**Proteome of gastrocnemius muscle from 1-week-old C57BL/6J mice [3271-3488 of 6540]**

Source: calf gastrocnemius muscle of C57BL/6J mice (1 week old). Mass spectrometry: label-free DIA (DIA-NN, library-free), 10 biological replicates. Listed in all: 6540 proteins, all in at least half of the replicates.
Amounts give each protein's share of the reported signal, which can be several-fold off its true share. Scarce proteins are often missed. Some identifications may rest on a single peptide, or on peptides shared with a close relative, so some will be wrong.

| symbol | protein name | abundance (ppm) | detected in |
| --- | --- | --- | --- |
| Vti1a | Vesicle transport through interaction with t-SNAREs homolog 1A | 13 | 10/10 |
| Polr2d | DNA-directed RNA polymerase II subunit RPB4 | 13 | 9/10 |
| Phospho1 | Phosphoethanolamine/phosphocholine phosphatase | 13 | 9/10 |
| Osgep | tRNA N6-adenosine threonylcarbamoyltransferase | 13 | 10/10 |
| Lactb2 | Endoribonuclease LACTB2 | 13 | 10/10 |
| Sec16a | Protein transport protein Sec16A | 13 | 10/10 |
| Mcat | Malonyl-CoA-acyl carrier protein transacylase, mitochondrial | 13 | 8/10 |
| Spcs1 | Signal peptidase complex subunit 1 | 13 | 6/10 |
| Nek9 | Serine/threonine-protein kinase Nek9 | 13 | 10/10 |
| Plxdc2 | Plexin domain-containing protein 2 | 13 | 10/10 |
| Lox | Protein-lysine 6-oxidase | 13 | 10/10 |
| Dguok | Deoxyguanosine kinase, mitochondrial | 13 | 10/10 |
| Mrpl13 | Large ribosomal subunit protein uL13m | 13 | 9/10 |
| Trir | Telomerase RNA component interacting RNase | 13 | 9/10 |
| Ccdc50 | Coiled-coil domain-containing protein 50 | 13 | 9/10 |
| Cpox | Oxygen-dependent coproporphyrinogen-III oxidase, mitochondrial | 13 | 9/10 |
| Map2k6 | Dual specificity mitogen-activated protein kinase kinase 6 | 13 | 8/10 |
| Mrpl39 | Large ribosomal subunit protein mL39 | 13 | 9/10 |
| Srgap2 | SLIT-ROBO Rho GTPase-activating protein 2 | 13 | 10/10 |
| Arhgap21 | Rho GTPase-activating protein 21 | 13 | 9/10 |
| Gm5591 | Predicted gene 5591 | 13 | 8/10 |
| Mrpl3 | Large ribosomal subunit protein uL3m | 13 | 8/10 |
| Mki67 | Proliferation marker protein Ki-67 | 13 | 10/10 |
| H2-Q7 | H-2 class I histocompatibility antigen, Q7 alpha chain | 13 | 9/10 |
| Arl2bp | ADP-ribosylation factor-like protein 2-binding protein | 13 | 10/10 |
| Aars2 | Alanine--tRNA ligase, mitochondrial | 13 | 7/10 |
| Rfc4 | Replication factor C subunit 4 | 13 | 10/10 |
| Pelp1 | Proline-, glutamic acid- and leucine-rich protein 1 | 13 | 10/10 |
| Plin5 | Perilipin-5 | 13 | 9/10 |
| Dnajc5 | DnaJ homolog subfamily C member 5 | 13 | 10/10 |
| Ciao2a | Cytosolic iron-sulfur assembly component 2A | 13 | 10/10 |
| Slc1a5 | Neutral amino acid transporter B(0) | 13 | 10/10 |
| Tmem201 | Transmembrane protein 201 | 13 | 8/10 |
| Reep1 | Receptor expression-enhancing protein 1 | 13 | 10/10 |
| Psme4 | Proteasome activator complex subunit 4 | 13 | 10/10 |
| F830016B08Rik | Interferon-gamma-inducible GTPase Ifgga4 protein | 13 | 8/10 |
| Gigyf2 | GRB10-interacting GYF protein 2 | 13 | 10/10 |
| Egfr | Epidermal growth factor receptor | 13 | 10/10 |
| Pnkd | Probable thioesterase PNKD | 13 | 10/10 |
| Nfyb | Nuclear transcription factor Y subunit beta | 13 | 10/10 |
| Osbpl11 | Oxysterol-binding protein-related protein 11 | 13 | 9/10 |
| Gripap1 | GRIP1-associated protein 1 | 13 | 10/10 |
| Mfge8 | Lactadherin | 13 | 8/10 |
| Cdh1 | Cadherin-1 | 13 | 9/10 |
| Fcho2 | F-BAR domain only protein 2 | 13 | 10/10 |
| Irf3 | Interferon regulatory factor 3 | 13 | 10/10 |
| Fdx2 | Ferredoxin-2, mitochondrial | 13 | 10/10 |
| Cgref1 | Cell growth regulator with EF hand domain protein 1 | 13 | 9/10 |
| Ankrd12 | Ankyrin repeat domain 12 | 13 | 5/10 |
| Acsf2 | Medium-chain acyl-CoA ligase ACSF2, mitochondrial | 13 | 10/10 |
| Osbpl9 | Oxysterol-binding protein-related protein 9 | 13 | 9/10 |
| Ankrd17 | Ankyrin repeat domain-containing protein 17 | 13 | 10/10 |
| Smap1 | Stromal membrane-associated protein 1 | 13 | 9/10 |
| Ppp5c | Serine/threonine-protein phosphatase 5 | 13 | 9/10 |
| Stfa2 | Stefin-2 | 13 | 9/10 |
| Mrps26 | Small ribosomal subunit protein mS26 | 13 | 9/10 |
| Mospd1 | Motile sperm domain-containing protein 1 | 13 | 9/10 |
| Ogt | UDP-N-acetylglucosamine--peptide N-acetylglucosaminyltransferase 110 kDa subunit | 13 | 9/10 |
| Fxr2 | RNA-binding protein FXR2 | 13 | 10/10 |
| Anapc4 | Anaphase-promoting complex subunit 4 | 13 | 8/10 |
| Ndufaf3 | NADH dehydrogenase [ubiquinone] 1 alpha subcomplex assembly factor 3 | 13 | 10/10 |
| Scrib | Protein scribble homolog | 13 | 10/10 |
| Mrps18b | Small ribosomal subunit protein mS40 | 13 | 10/10 |
| Tmem263 | Transmembrane protein 263 | 13 | 10/10 |
| Mfsd10 | Major facilitator superfamily domain-containing protein 10 | 13 | 9/10 |
| Nhp2 | H/ACA ribonucleoprotein complex subunit 2 | 13 | 9/10 |
| Ppig | Peptidyl-prolyl cis-trans isomerase G | 13 | 10/10 |
| Rab9a | Ras-related protein Rab-9A | 13 | 10/10 |
| Scrn1 | Secernin-1 | 13 | 10/10 |
| Map1a | Microtubule-associated protein 1A | 13 | 10/10 |
| Usp28 | Ubiquitin carboxyl-terminal hydrolase 28 | 13 | 10/10 |
| Ddx39a | ATP-dependent RNA helicase DDX39A | 13 | 9/10 |
| Smarca2 | SWI/SNF-related matrix-associated actin-dependent regulator of chromatin subfamily A member 2 | 13 | 10/10 |
| Brd9 | Bromodomain-containing protein 9 | 13 | 10/10 |
| Galns | N-acetylgalactosamine-6-sulfatase | 13 | 10/10 |
| Sult1a1 | Sulfotransferase 1A1 | 13 | 9/10 |
| Lancl1 | Glutathione S-transferase LANCL1 | 13 | 8/10 |
| Gnaq | Guanine nucleotide-binding protein G(q) subunit alpha | 13 | 9/10 |
| Lsm2 | U6 snRNA-associated Sm-like protein LSm2 | 13 | 10/10 |
| Mrpl28 | Large ribosomal subunit protein bL28m | 13 | 9/10 |
| Ada | Adenosine deaminase | 13 | 10/10 |
| Naa38 | N-alpha-acetyltransferase 38, NatC auxiliary subunit | 13 | 10/10 |
| Phldb1 | Pleckstrin homology-like domain family B member 1 | 13 | 10/10 |
| Trip11 | Thyroid hormone receptor interactor 11 | 13 | 10/10 |
| Npl | N-acetylneuraminate lyase | 13 | 10/10 |
| Dis3l2 | DIS3-like exonuclease 2 | 13 | 10/10 |
| Tbc1d17 | TBC1 domain family member 17 | 13 | 9/10 |
| Pdxdc1 | Pyridoxal-dependent decarboxylase domain-containing protein 1 | 13 | 10/10 |
| Phka1 | Phosphorylase b kinase regulatory subunit alpha, skeletal muscle isoform | 13 | 8/10 |
| Lrg1 | Leucine-rich HEV glycoprotein | 13 | 9/10 |
| Copg2 | Coatomer subunit gamma-2 | 12 | 10/10 |
| Fam234a | Protein FAM234A | 12 | 10/10 |
| Mov10 | Putative helicase MOV-10 | 12 | 9/10 |
| Dynlt1 | Dynein light chain Tctex-type 1 | 12 | 9/10 |
| Zc3h4 | Zinc finger CCCH domain-containing protein 4 | 12 | 10/10 |
| Dap3 | Small ribosomal subunit protein mS29 | 12 | 9/10 |
| Ndufa4l2 | NADH dehydrogenase [ubiquinone] 1 alpha subcomplex subunit 4-like 2 | 12 | 8/10 |
| Cdc23 | Cell division cycle protein 23 homolog | 12 | 9/10 |
| Trip6 | Thyroid receptor-interacting protein 6 | 12 | 8/10 |
| Polr2b | DNA-directed RNA polymerase II subunit RPB2 | 12 | 8/10 |
| Stx17 | Syntaxin-17 | 12 | 8/10 |
| Cdc42bpa | Serine/threonine-protein kinase MRCK alpha | 12 | 9/10 |
| Git2 | ARF GTPase-activating protein GIT2 | 12 | 10/10 |
| Larp4 | La-related protein 4 | 12 | 10/10 |
| Ncapg | Non-SMC condensin I complex, subunit G | 12 | 10/10 |
| Ift172 | Intraflagellar transport protein 172 homolog | 12 | 9/10 |
| Lrrfip2 | Leucine-rich repeat flightless-interacting protein 2 | 12 | 10/10 |
| Rbm42 | RNA-binding protein 42 | 12 | 10/10 |
| Zfand6 | AN1-type zinc finger protein 6 | 12 | 10/10 |
| Lgals3bp | Galectin-3-binding protein | 12 | 10/10 |
| Prkaa1 | 5'-AMP-activated protein kinase catalytic subunit alpha-1 | 12 | 8/10 |
| Cwc27 | Spliceosome-associated protein CWC27 homolog | 12 | 10/10 |
| Cntnap2 | Contactin-associated protein-like 2 | 12 | 7/10 |
| Sh3pxd2b | SH3 and PX domain-containing protein 2B | 12 | 10/10 |
| Pde6d | Retinal rod rhodopsin-sensitive cGMP 3',5'-cyclic phosphodiesterase subunit delta | 12 | 9/10 |
| Csad | Cysteine sulfinic acid decarboxylase | 12 | 8/10 |
| Susd2 | Sushi domain-containing protein 2 | 12 | 10/10 |
| Nagk | N-acetyl-D-glucosamine kinase | 12 | 9/10 |
| Mcfd2 | Multiple coagulation factor deficiency protein 2 homolog | 12 | 10/10 |
| Crot | Peroxisomal carnitine O-octanoyltransferase | 12 | 10/10 |
| Numb | Protein numb homolog | 12 | 10/10 |
| Babam2 | BRISC and BRCA1-A complex member 2 | 12 | 7/10 |
| Cryz | Quinone oxidoreductase | 12 | 7/10 |
| Fkbp15 | FK506-binding protein 15 | 12 | 10/10 |
| Eif1a | Eukaryotic translation initiation factor 1A | 12 | 10/10 |
| Rnf126 | E3 ubiquitin-protein ligase RNF126 | 12 | 10/10 |
| Ube2g2 | Ubiquitin-conjugating enzyme E2 G2 | 12 | 10/10 |
| Cutc | Copper homeostasis protein cutC homolog | 12 | 8/10 |
| Trafd1 | TRAF-type zinc finger domain-containing protein 1 | 12 | 10/10 |
| Eif2b3 | Eukaryotic translation initiation factor 2B, subunit 3 | 12 | 8/10 |
| Atp2b4 | Plasma membrane calcium-transporting ATPase 4 | 12 | 10/10 |
| Tec | Tyrosine-protein kinase Tec | 12 | 6/10 |
| Agps | Alkyldihydroxyacetonephosphate synthase, peroxisomal | 12 | 8/10 |
| Parp3 | Protein mono-ADP-ribosyltransferase PARP3 | 12 | 10/10 |
| Tbl2 | Transducin beta-like protein 2 | 12 | 8/10 |
| Gmppa | Mannose-1-phosphate guanylyltransferase regulatory subunit alpha | 12 | 9/10 |
| Psd3 | PH and SEC7 domain-containing protein 3 | 12 | 6/10 |
| Hspa14 | Heat shock 70 kDa protein 14 | 12 | 10/10 |
| Cox14 | Cytochrome c oxidase assembly protein COX14 | 12 | 5/10 |
| Coa6 | Cytochrome c oxidase assembly factor 6 homolog | 12 | 10/10 |
| Fsd2 | Fibronectin type III and SPRY domain-containing protein 2 | 12 | 9/10 |
| Wdr18 | WD repeat-containing protein 18 | 12 | 8/10 |
| Bet1 | BET1 homolog | 12 | 10/10 |
| Mrpl32 | Large ribosomal subunit protein bL32m | 12 | 10/10 |
| Srp19 | Signal recognition particle 19 kDa protein | 12 | 10/10 |
| Phax | Phosphorylated adapter RNA export protein | 12 | 10/10 |
| Lrrc39 | Leucine-rich repeat-containing protein 39 | 12 | 10/10 |
| Prkra | Interferon-inducible double-stranded RNA-dependent protein kinase activator A | 12 | 10/10 |
| Igkv3-7 | Immunoglobulin kappa variable 3-7 | 12 | 10/10 |
| Osbpl1a | Oxysterol-binding protein-related protein 1 | 12 | 7/10 |
| Efemp2 | EGF-containing fibulin-like extracellular matrix protein 2 | 12 | 8/10 |
| Xpo7 | Exportin-7 | 12 | 10/10 |
| Stxbp6 | Syntaxin-binding protein 6 | 12 | 10/10 |
| Nipbl | Nipped-B-like protein | 12 | 10/10 |
| Cdc42ep4 | Cdc42 effector protein 4 | 12 | 10/10 |
| Atad2b | ATPase family, AAA domain-containing 2B | 12 | 10/10 |
| Dnajc13 | DnaJ heat shock protein family (Hsp40) member C13 | 12 | 9/10 |
| Fkbp14 | Peptidyl-prolyl cis-trans isomerase FKBP14 | 12 | 10/10 |
| Mroh1 | Maestro heat-like repeat-containing protein family member 1 | 12 | 5/10 |
| Ppm1f | Protein phosphatase 1F | 12 | 9/10 |
| Micu1 | Calcium uptake protein 1, mitochondrial | 12 | 10/10 |
| Usp10 | Ubiquitin carboxyl-terminal hydrolase 10 | 12 | 9/10 |
| Elmo1 | Engulfment and cell motility protein 1 | 12 | 8/10 |
| Tmem230 | Transmembrane protein 230 | 12 | 10/10 |
| Kpna1 | Importin subunit alpha-5 | 12 | 6/10 |
| Gss | Glutathione synthetase | 12 | 9/10 |
| Stk3 | Serine/threonine-protein kinase 3 | 12 | 10/10 |
| Nup188 | Nucleoporin NUP188 | 12 | 10/10 |
| Rrp9 | U3 small nucleolar RNA-interacting protein 2 | 12 | 10/10 |
| Tnpo3 | Transportin-3 | 12 | 9/10 |
| Cbx4 | E3 SUMO-protein ligase CBX4 | 12 | 9/10 |
| Bst2 | Bone marrow stromal antigen 2 | 12 | 10/10 |
| Nln | Neurolysin, mitochondrial | 12 | 8/10 |
| Scoc | Short coiled-coil protein | 12 | 10/10 |
| Lyrm7 | Complex III assembly factor LYRM7 | 12 | 10/10 |
| Folr2 | Folate receptor beta | 12 | 10/10 |
| Washc3 | WASH complex subunit 3 | 12 | 10/10 |
| Ptn | Pleiotrophin | 12 | 8/10 |
| Csnk2a2 | Casein kinase II subunit alpha' | 12 | 8/10 |
| Eef1e1 | Eukaryotic translation elongation factor 1 epsilon-1 | 12 | 10/10 |
| Iap | IgE-binding protein | 12 | 9/10 |
| Pigk | GPI-anchor transamidase | 12 | 9/10 |
| Arhgef6 | Rho guanine nucleotide exchange factor 6 | 12 | 9/10 |
| Mta1 | Metastasis-associated protein MTA1 | 12 | 8/10 |
| Stxbp3 | Syntaxin-binding protein 3 | 12 | 9/10 |
| Nfs1 | Cysteine desulfurase | 12 | 8/10 |
| Abca9 | ATP-binding cassette sub-family A member 9 | 12 | 10/10 |
| Cd200 | OX-2 membrane glycoprotein | 12 | 10/10 |
| Rnmt | mRNA cap guanine-N(7) methyltransferase | 12 | 10/10 |
| Nup54 | Nuclear pore complex protein Nup54 | 12 | 10/10 |
| Eri3 | ERI1 exoribonuclease 3 | 12 | 7/10 |
| Hck | Tyrosine-protein kinase HCK | 12 | 6/10 |
| Epn2 | Epsin-2 | 12 | 10/10 |
| Fmnl3 | Formin-like protein 3 | 12 | 8/10 |
| Trmt5 | tRNA (guanine(37)-N(1))-methyltransferase | 12 | 10/10 |
| Hspa4l | Heat shock 70 kDa protein 4L | 12 | 9/10 |
| Septin10 | Septin-10 | 12 | 8/10 |
| Usf1 | Upstream stimulatory factor 1 | 12 | 9/10 |
| Vtn | Vitronectin | 12 | 10/10 |
| Nfia | Nuclear factor 1 A-type | 12 | 9/10 |
| Crebzf | CREB/ATF bZIP transcription factor | 12 | 5/10 |
| Atp6v0a1 | V-type proton ATPase 116 kDa subunit a 1 | 12 | 9/10 |
| Nrk | Nik-related protein kinase | 12 | 10/10 |
| Adpgk | ADP-dependent glucokinase | 12 | 7/10 |
| Ndufaf4 | NADH dehydrogenase [ubiquinone] 1 alpha subcomplex assembly factor 4 | 12 | 10/10 |
| Dock1 | Dedicator of cytokinesis protein 1 | 12 | 10/10 |
| Atp9a | Probable phospholipid-transporting ATPase IIA | 12 | 7/10 |
| Ddx42 | ATP-dependent RNA helicase DDX42 | 12 | 10/10 |
| Antxr2 | Anthrax toxin receptor 2 | 12 | 10/10 |
| Plgrkt | Plasminogen receptor (KT) | 12 | 9/10 |
| Phykpl | 5-phosphohydroxy-L-lysine phospho-lyase | 12 | 10/10 |
| Igdcc4 | Immunoglobulin superfamily DCC subclass member 4 | 12 | 10/10 |
| Pygl | Glycogen phosphorylase, liver form | 12 | 8/10 |
| Dock4 | Dedicator of cytokinesis protein 4 | 12 | 8/10 |
| Nt5dc2 | 5'-nucleotidase domain-containing 2 | 12 | 8/10 |
| Inppl1 | Phosphatidylinositol 3,4,5-trisphosphate 5-phosphatase 2 | 12 | 10/10 |
| Vps16 | Vacuolar protein sorting-associated protein 16 homolog | 12 | 9/10 |
| Ptp4a2 | Protein tyrosine phosphatase type IVA 2 | 12 | 10/10 |